# Rv1738 Uncharacterized protein Rv1738, Mycobacterium tuberculosis

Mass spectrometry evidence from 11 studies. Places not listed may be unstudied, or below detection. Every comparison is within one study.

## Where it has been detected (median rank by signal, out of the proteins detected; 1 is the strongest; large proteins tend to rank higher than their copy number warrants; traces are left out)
cultured cells: rank 200 of 2000 (11 studies, middle half 78 to 620)

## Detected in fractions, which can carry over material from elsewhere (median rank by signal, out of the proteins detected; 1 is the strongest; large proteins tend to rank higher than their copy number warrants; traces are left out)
cultured cells, culture medium: rank 67 of 780 (1 study)

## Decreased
Mycobacterium tuberculosis H37Rv cultures in Sauton's medium; zinc-limited vs zinc-replete medium: quantified only in Zn replete (n=3)
Mycobacterium tuberculosis H37Ra cells grown in 7H9 medium with OADC; corramycin (0.125x MIC, 5 d) vs DMSO: 4.6x (n=4)
cell lysate of Mycobacterium tuberculosis clinical isolate S169 cultures; acid stress pH 4.5 vs pH 6.5: 24x (n=3)
culture supernatant of Mycobacterium tuberculosis; streptomycin and telaprevir vs streptomycin alone: 1.7x (n=3)